phosphopyruvate hydratase (ENO1), Felis catus

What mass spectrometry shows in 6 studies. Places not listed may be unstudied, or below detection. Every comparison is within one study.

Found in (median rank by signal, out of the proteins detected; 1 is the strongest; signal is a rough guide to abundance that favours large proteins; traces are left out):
- brain [no. 1 of 1300 (1 study)]
- renal medulla [no. 40 of 2400 (1 study)]
- renal cortex [no. 50 of 2600 (1 study)]
- oocytes [no. 79 of 3200 (1 study)]
- heart [no. 76 of 530 (1 study)]
- blood serum [no. 230 of 1600 (1 study)]
- skeletal muscle [no. 590 of 2100 (1 study)]
- connective tissue [no. 950 of 1800 (1 study)]